**mRNA export factor GLE1 (gle1.L) in Xenopus laevis**

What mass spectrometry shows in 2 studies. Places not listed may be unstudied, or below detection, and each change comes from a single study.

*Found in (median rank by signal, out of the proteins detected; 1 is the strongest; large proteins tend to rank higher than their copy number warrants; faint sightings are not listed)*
* oocytes [rank 3400 of 5100 (1 study)]

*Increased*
* sucrose gradient fraction 10 of interphase egg extract from Xenopus laevis | Ran-L43E and PEG 3350 (lamin assembly conditions) vs buffer only | 2.6× (n=3)

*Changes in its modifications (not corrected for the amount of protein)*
* S67 phosphorylation (A0A8J1LHV5): progesterone-matured Xenopus laevis oocytes injected with HA-TRIM21 mRNA | Gwl depletion vs control antibody, at germinal vesicle breakdown | 3.5× higher (n=5)